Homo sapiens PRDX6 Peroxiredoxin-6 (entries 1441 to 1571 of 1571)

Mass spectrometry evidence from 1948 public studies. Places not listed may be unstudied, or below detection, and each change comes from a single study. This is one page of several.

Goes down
- human NGN3-inducible iPSC-derived neurons (NGN3m line) differentiated in culture | day 5 vs day 0 of doxycycline-induced NGN3 differentiation | 3.2× (n=3)
- human NGN3-inducible iPSC-derived neurons (NGN3m line) differentiated in culture | day 5 vs day 3 of doxycycline-induced NGN3 differentiation | 2.2× (n=3)
- human Ff-I01 iPSCs differentiated into hepatocyte-like cells in 2D culture | day 4 of differentiation vs day 0 iPSCs | 1.3× (n=2)
- human Ff-I01 iPSCs differentiated into hepatocyte-like cells in 2D culture | day 7 of differentiation vs day 0 iPSCs | 1.8× (n=3)
- human Ff-I01 iPSCs differentiated into hepatocyte-like cells in 2D culture | day 11 of differentiation vs day 0 iPSCs | 1.3× (n=3)
- human Ff-I01 iPSCs differentiated into hepatocyte-like cells in 2D culture | day 17 of differentiation vs day 0 iPSCs | 2.3× (n=2)
- liver tissue from patients with hepatocellular carcinoma | hepatocellular carcinoma tumor vs adjacent non-tumor tissue | 1.8× (n=124)
- formalin-fixed paraffin-embedded liver tissue from patients with hepatocellular carcinoma | lymphocyte-rich hepatocellular carcinoma vs adjacent normal tissue | 1.7× (n=13)
- immune cell-depleted cell pellets (tumor, hepatocyte and stromal cells) from liver tissue of patients with hepatocellular carcinoma | hepatocellular carcinoma tumor vs adjacent non-tumorous liver | 2× (n=29)
- RIPA-soluble protein fraction of human liver tissue | severe alcohol-related hepatitis vs healthy liver | 2× (n=11)
- RIPA-soluble protein fraction of human liver tissue | alcohol-related cirrhosis vs healthy liver | 1.5× (n=11)
- RIPA-insoluble protein fraction of human liver tissue | severe alcohol-related hepatitis vs healthy liver | 3.1× (n=11)
- RIPA-insoluble protein fraction of human liver tissue | severe alcohol-related hepatitis vs alcohol-related cirrhosis | 1.7× (n=11)
- human LUHMES cells differentiated towards neurons in culture | day 15 of differentiation vs day 0, wild type | 2.1× (n=3)
- human MCF-7 breast cancer cells FACS-sorted from 3D spheroids | co-culture with neural progenitor cells vs spheroids alone | 2× (n=4)
- human MDA-MB-231 breast cancer cells vs human MCF-10A breast epithelial cells | MDA-MB-231 triple-negative breast cancer cells vs non-tumorigenic MCF-10A cells | 1.6× (n=9)
- mitochondria isolated from COX4I1-knockout human MOLM-13 leukemia cells | wild-type COX4I1 cDNA vs empty vector | 1.4× (n=3)
- human iPSC-derived patterned motor neurons | differentiation time point 10 vs time point 1 | 3.5× (n=2)
- pancreatic cells differentiated in vitro from human embryonic stem cell line HUES8 | day 59 duct-like organoids vs day 13 pancreatic progenitors | 1.3× (n=3)
- single human PC3 prostate cancer cells | cisplatin-induced drug-resistant cells vs parental | 1.8× (n=72)
- laser-microdissected cells from formalin-fixed prostate tissue of a patient with signet ring cell carcinoma | signet ring carcinoma cells vs non-cancerous epithelial cells | 2× (n=3)
- hemoglobin-depleted erythrocyte ghosts from human donor blood | blood frozen at -80 °C for 21 days vs fresh, ghosts | 5.6× (n=3)
- erythrocyte membrane vesicles extruded from ghosts of human donor erythrocytes | blood frozen at -80 °C for 21 days vs fresh, extruded vesicles | 6.5× (n=3)
- human ReNcell neural stem cells differentiated into neurons | day 18 vs day 0 of neuronal induction, 3D culture | 1.3× (n=2)
- right ventricular myocardium of human hearts | HFrEF with right ventricular dysfunction vs non-failing donor hearts | 1.5× (n=10)
- human SH-SY5Y neuroblastoma cells | differentiated vs undifferentiated, wild type | 1.9× (n=3)
- human SNU475 hepatocarcinoma cells | PRDX6 knockout vs wild type | quantified only in wild type (n=4)
- tear fluid collected on Schirmer strips from human adults | Sjögren's syndrome dry eye vs healthy subjects | 2.2× (n=6)
- intact dorsal forebrain-enriched telencephalic organoids grown from human H9 embryonic stem cells | day 60 vs day 40 | 1.3× (n=3)
- serum-free conditioned medium from PMA-differentiated human THP-1 macrophages | M1 polarisation (IFN-γ and LPS) vs unpolarised M0 | 2× (n=3)
- urine of people in living kidney transplantation | recipients 1 year after transplantation vs donors before transplantation | 1.7× (n=4)

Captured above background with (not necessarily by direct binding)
- anti-HA pull-downs from human A549 cells expressing HA-tagged viral proteins | HA-SARS-CoV-2 ORF3 pull-down vs control pull-down | 2.8× (n=4)
- neutravidin pull-downs of biotinylated proteins from human adipocytes differentiated in culture from adipose-derived progenitor cells | PLIN1-APEX2 labeling vs negative control without H2O2, both with forskolin | 19× (n=3)
- extracellular vesicles from primary human adipose-derived stem/stromal cells cultured in serum-free medium vs conditioned medium of primary human adipose-derived stem/stromal cells cultured in serum-free medium | extracellular vesicles vs conditioned medium | 4.8× (n=3)
- anti-FLAG pull-downs from human CHLA-06 atypical teratoid rhabdoid tumor cells | 3xFLAG-AMBRA1 pull-down vs 3xFLAG alone, both with pevonedistat | 2× (n=5)
- anti-FLAG pull-downs from human CHLA-266 atypical teratoid rhabdoid tumor cells | 3xFLAG-AMBRA1 pull-down vs 3xFLAG alone | 3.2× (n=5)
- GFP pull-downs from human cells | full-length MKLP2-GFP pull-down vs GFP alone | quantified only in MKLP2 full-length (n=3)
- anti-GFP pull-downs from human ERCC1-deficient cells expressing GFP constructs | GFP-ERCC1 pull-down vs GFP alone, untreated | 4.2× (n=4)
- anti-GFP pull-downs from human ERCC1-deficient cells expressing GFP constructs | GFP-ERCC1 pull-down vs GFP alone, after UV | 3.8× (n=4)
- anti-GFP pull-downs from human ERCC1-deficient cells expressing GFP constructs | GFP-ERCC1 R156W pull-down vs GFP alone, untreated | 2.6× (n=4)
- anti-GFP pull-downs from human ERCC1-deficient cells expressing GFP constructs | GFP-ERCC1 R156W pull-down vs GFP alone, after UV | 2.7× (n=4)
- co-immunoprecipitates from transfected human cells | IL-12alpha co-IP vs empty vector, both UV-irradiated | 2.5× (n=3)
- co-immunoprecipitates from transfected human cells | IL-23alpha co-IP vs empty vector, both UV-irradiated | 2.7× (n=3)
- streptavidin pull-downs of mitochondrial fractions from human cultured cells expressing TurboID (BF) fusions | NDUFA9 pull-down vs mitochondrial-targeted control, empty vector, DMSO | 2.7× (n=3)
- streptavidin pull-downs of mitochondrial fractions from human cultured cells expressing TurboID (BF) fusions | ATP5A pull-down vs mitochondrial-targeted control, empty vector, DMSO | 2.6× (n=3)
- BioID streptavidin pull-downs of BirA*-GR from human Flp-In T-REx 293 cells vs streptavidin pull-downs of BirA* control from human Flp-In T-REx 293 cells | BirA*-GR pull-down vs BirA* alone, both with dexamethasone | 4.2× (n=2)
- streptavidin pull-downs of BioID-labelled proteins from human Flp-In T-REx 293 cells | UXT BioID vs EGFP BioID, with FBS | 2.1× (n=3)
- streptavidin pull-downs of BioID-labelled proteins from human Flp-In T-REx 293 cells | UXT BioID vs EGFP BioID, starvation | 2.5× (n=3)
- streptavidin pull-downs of biotinylated nuclear proteins from human HCT116 cells | RBM42-APEX2 pull-down vs parental control without APEX2, untreated | 2.4× (n=3)
- streptavidin pull-downs of biotinylated nuclear proteins from human HCT116 cells | RBM42-APEX2 pull-down vs parental control without APEX2, both etoposide-treated | 4.5× (n=3)
- streptavidin pull-downs from human HCT116 cells | RPN11-biotin pull-down vs untagged wild-type control, not crosslinked | 2.1× (n=2)
- Strep-Tactin pull-downs from human HEK293 cells with doxycycline-induced tagged protein expression | SLC12A6 pull-down vs GFP-SH control pull-down | 130× (n=2)
- anti-FLAG pull-downs of mitochondria from human HEK293 Flp-In T-REx cells | FLAG-TOM20 pull-down vs control pull-down | 2.8× (n=4)
- probe-labelling pull-downs from human HEK293 MSR cells | 10 uM Rabazi probe vs 10 uM rabeprazole without azide | 2.2× (n=3)
- immunoprecipitates from RIPK2-knockout human HEK293T cells transfected with RIPK2 constructs | anti-FLAG pull-down of cytoplasmic (NES) 3xFLAG-RIPK2 vs IgG control pull-down | 3.7× (n=4)
- lysosome immunoprecipitations from human 293T cells expressing tagged TMEM192 | TMEM192-3xHA vs TMEM192-2xFLAG IP, in parental cells | 5.4× (n=4)
- streptavidin-bead pull-downs from human HEK293T cell lysate | chromatosome (unmodified H1.2) pull-down vs empty beads | 13× (n=3)
- immunoprecipitates from human HEK293T cells | GFP-SPP anti-GFP pull-down vs GFP alone anti-GFP pull-down | quantified only in anti-GFP, GFP-SPP (n=3)
- anti-GFP pull-downs from human HEK293T cells transfected with GFP constructs | BBS6-GFP pull-down vs GFP alone | 4.3× (n=4)
- lysates of interferon-treated, differentiated HBV-replicating HepG2H1.3 cells, pulled down with streptavidin beads | single-stranded DNA oligomer 035 pull-down vs beads only | 5.2× (n=4)
- WEL028 probe streptavidin pull-downs from human HL-60 cells differentiated towards macrophages with PMA (16 nM, 48 h) | WEL028 (1 µM, 48 h) probe pull-down vs DMSO vehicle, FES S700C knock-in | quantified only in S700C WEL028 (n=3)
- photo-affinity probe pull-downs from human HL-60 cells | probe OXS008450 (5 uM) pull-down vs DMSO vehicle | quantified only in Probe (n=3)
- streptavidin pull-downs from human hTERT RPE-1 cells after biotin labelling | BirA*-OPTN pull-down vs BirA* alone | 2.1× (n=3)
- streptavidin pull-downs of biotinylated proteins from human MRC-5/hTERT lung fibroblasts expressing TurboID fusions | IFNAR1-TurboID vs Lyn11-GFP-TurboID, no IFN-α2 | 2.6× (n=2)
- streptavidin pull-downs of biotinylated proteins from human MRC-5/hTERT lung fibroblasts expressing TurboID fusions | IFNAR1-TurboID vs Lyn11-GFP-TurboID, both with IFN-α2 for 20 min | 2.1× (n=3)
- streptavidin pull-downs of APEX-biotinylated proteins from tetracycline-induced human U2OS cells under sodium arsenate stress | G3BP1-APEX vs NES-APEX pull-down, both with QUMA-1 and arsenate stress | 2.8× (n=4)
- anti-GFP pull-downs from human U2OS cells | GFP-VPS4a pull-down vs GFP control pull-down | 13× (n=3)

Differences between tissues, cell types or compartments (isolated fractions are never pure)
- Homo sapiens | primary adipocytes vs stromal vascular fraction | 3.3× higher (n=7)
- guanidine-HCl extracts of thoracic aortic aneurysm tissue from patients | anion exchange late peak vs protein extract | 2.7× lower (n=3)
- guanidine-HCl extracts of thoracic aortic aneurysm tissue from patients | anion exchange early peak vs protein extract | 2.3× lower (n=3)
- guanidine-HCl extracts of thoracic aortic aneurysm tissue from patients | heparin cation exchange peak vs protein extract | 2.4× lower (n=4)
- Homo sapiens ascites | EV-rich SEC fraction vs bulk protein SEC fraction | 3.5× higher (n=12)
- extracellular vesicles isolated by density gradient from postmortem brain tissue of individuals with Alzheimer's disease | density fraction 4 (endo-lysosomal-enriched EVs) vs fraction 1 (plasma membrane-enriched EVs) | 2.3× lower (n=8)
- extracellular vesicles isolated by density gradient from postmortem brain tissue of individuals with Alzheimer's disease | density fraction 7 (mitochondria-enriched EVs) vs fraction 4 (endo-lysosomal-enriched EVs) | 1.7× lower (n=8)
- extracellular vesicles isolated by density gradient from postmortem brain tissue of individuals with Alzheimer's disease | density fraction 8 vs fraction 1 | 2.3× lower (n=5)
- Homo sapiens cardiac progenitor cells extracellular vesicles | P1 subpopulation vs unfractionated bulk sEVs | 1.6× lower (n=4)
- Homo sapiens CD4+ T cells | nucleus vs cytosol, resting cells | 5.5× lower (n=3)
- Homo sapiens CD4+ T cells | membrane/organelle fraction vs cytosol, resting cells | 3.9× lower (n=3)
- Homo sapiens | artery vs adjacent parenchyma, non-demented control | 2.4× higher (n=4)
- cortical brain tissue of healthy adult humans | isolated cerebral vessels vs bulk cortical tissue | 9.5× lower (n=4)
- Homo sapiens cerebrospinal fluid | extracellular vesicles vs input CSF | 5.4× higher (n=2, technical repeats)
- microdissected layers of human developing neocortex | cortical plate vs ventricular zone | 2× lower (n=4, technical repeats)
- Homo sapiens cultured cells | nucleus vs cytoplasm in mock-infected cells | 5.7× lower (n=4)
- conditioned medium of human DiFi colorectal cancer cells grown in a 3D hollow-fiber bioreactor | heavy EVs vs small EVs | quantified only in Small EVs (n=4)
- conditioned medium of human DiFi colorectal cancer cells grown in a 3D hollow-fiber bioreactor | non-vesicular fraction vs small EVs | quantified only in Small EVs (n=4)
- formalin-fixed paraffin-embedded mid-gestation human fetal brain tissue (14-16 gestational weeks) | dorsal subventricular zone vs cerebral cortex | 2.6× higher (n=6)
- laser-capture microdissected formalin-fixed lung tissue from humans | epithelium overlying fibroblastic foci vs IPF alveoli | 1.6× lower (n=11)
- Homo sapiens | fibroblasts vs embryonic stem cells | 4.1× lower (n=3)
- Homo sapiens | foreskin fibroblasts vs H9 embryonic stem cells | 1.4× higher (n=3)
- Homo sapiens foreskin fibroblasts | nuclear vs cytoplasmic fraction, mock-infected | 12× lower (n=3)
- Homo sapiens plasma membrane | HBMEC/ciB vs hCMEC/D3 plasma membrane | 1.7× higher (n=3)
- Homo sapiens HEK293F cells | nuclear fraction vs cytoplasmic fraction | 6× lower (n=4)
- Homo sapiens | hepatic stellate cells vs hepatocytes | 3.4× lower (n=3)
- Homo sapiens | HepG2 cells vs PH5CH hepatocytes | 1.9× higher (n=3)
- Homo sapiens | HT-29 cells vs iPSCs | 2.1× lower (n=3)
- Homo sapiens iPSC-derived cortical neurons | neurites vs somata, wild-type ZNF804A | 1.7× higher (n=5)
- Homo sapiens | KURAMOCHI vs NIHOVCAR3 cells | 1.9× higher (n=6)
- Homo sapiens | KURAMOCHI vs CAOV3 cells | 3.8× higher (n=6)
- Homo sapiens | liver sinusoidal endothelial cells vs hepatocytes | 3.6× lower (n=3)
- extracellular vesicles from human MDA-MB-231 breast cancer cells | MoVes vs small EVs | 2× higher (n=3)
- human neural stem cells | nucleus vs whole cell input | 2.4× lower (n=4)
- human neural stem cells | nucleus vs cytosol | 3.1× lower (n=4)
- Homo sapiens | hSYN1::dTomato+ neurons vs SOX2::EGFP+ progenitors at day 40 | 1.6× lower (n=3)
- Homo sapiens | hSYN1::dTomato+ neurons vs SOX2::EGFP+ progenitors at day 60 | 1.4× lower (n=3)
- Homo sapiens | hSYN1::dTomato+ neurons vs SOX2::EGFP+ progenitors at day 90 | 1.4× lower (n=3)
- Homo sapiens | islets vs exocrine tissue, non-pregnant | 2.1× lower (n=6)
- Homo sapiens | stroma vs tumor epithelium | 2× higher (n=15)
- Homo sapiens | PC3 vs 22RV1 cells, both vehicle controls in full medium | 2× higher (n=2)
- Homo sapiens prefrontal cortex | large EVs vs small EVs, both from non-demented controls | 2.2× higher (n=3, technical repeats)
- Homo sapiens | red blood cells vs dermal interstitial fluid | 19× higher (n=5)
- Homo sapiens cell surface | RS4;11 B-ALL cells vs EBV B lymphoblastoid cells | 2.1× higher (n=3)
- Homo sapiens | SCC-25 cells vs HSC-6 cells | 1.7× lower (n=3)
- Homo sapiens | tumor cell compartment vs stroma compartment, primary tumor | 2.4× lower (n=12)
- Homo sapiens trophectoderm stem cells | extracellular vesicles vs whole cell lysate | 1.9× higher (n=6)
- Homo sapiens | U-937 cells vs Jurkat cells | 2× higher (n=3, technical repeats)
- Homo sapiens | whole adipose tissue vs stromal vascular fraction | 2.8× higher (n=7)
- Homo sapiens white matter | purified myelin vs white matter homogenate | 20× lower (n=2)
- laser-microdissected formalin-fixed post-mortem human brain tissue | white matter vs cortex in control brain | 1.8× higher (n=3)

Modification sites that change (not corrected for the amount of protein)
- K209 ubiquitylation (GlyGly on lysine) (P30041): left atrial appendage tissue of patients undergoing cardiac valve surgery | atrial fibrillation vs sinus rhythm | 1.6× lower (n=3)
- K215 acetylation (P30041): human HAP1 cells | HDAC3 knockout with catalytically inactive HDAC3 vs wild type | 1.9× higher (n=3)
- T177 phosphorylation (P30041): human BL-2 Burkitt lymphoma cells | 30 min anti-IgM stimulation vs unstimulated, both with DMSO solvent | 1.6× higher (n=2)
- T177 phosphorylation (P30041): human BT-474 cells | 10% serum (10 min) vs untreated | 5.5× higher (n=4)
- T177 phosphorylation (P30041): human cardiac myocytes (HCM) in culture | 10% serum (10 min) vs untreated | 2.9× higher (n=4)
- T177 phosphorylation (P30041): human DLD-1 cells | 10% serum (10 min) vs untreated | 3.2× higher (n=4)
- T177 phosphorylation (P30041): human ML-1 cells | 10% serum (10 min) vs untreated | 2.8× higher (n=4)
- T177 phosphorylation (P30041): human skin-derived mast cells cultured from skin | SCF (8 min) vs untreated | 3.4× higher (n=3)
- T177 phosphorylation (P30041): human skin-derived mast cells cultured from skin | SCF (30 min) vs untreated | 4.2× higher (n=3)
- T177 phosphorylation (P30041): human skin-derived mast cells cultured from foreskin tissue | SCF (8 min) vs untreated | 3.4× higher (n=3)
- T177 phosphorylation (P30041): human skin-derived mast cells cultured from foreskin tissue | SCF (30 min) vs untreated | 4.2× higher (n=3)
- T44 phosphorylation (P30041): human cardiac myocytes (HCM) in culture | 10% serum (10 min) vs untreated | 1.7× lower (n=4)
- T44 phosphorylation (P30041): differentiated human SGBS adipocytes at day 12 | 2 µM rosiglitazone vs solvent control | 2.6× higher (n=4)